FAM83H Family with sequence similarity 83 member H in Sus scrofa

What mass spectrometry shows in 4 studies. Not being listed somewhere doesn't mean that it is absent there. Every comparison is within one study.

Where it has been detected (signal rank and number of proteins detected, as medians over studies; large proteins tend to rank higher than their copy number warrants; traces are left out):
- duodenum; rank 940 of 3500 (1 study)
- cecum; rank 1200 of 3500 (1 study)
- pancreatic ductal organoids; rank 2100 of 8300 (1 study)
- proximal colon; rank 1400 of 3500 (1 study)
- anterior pituitary cells; rank 1800 of 6400 (1 study)
- ileum; rank 1400 of 3300 (1 study)
- stomach pylorus; rank 1300 of 3000 (1 study)
- jejunum; rank 1700 of 3500 (1 study)
- pancreas; rank 3900 of 6900 (1 study)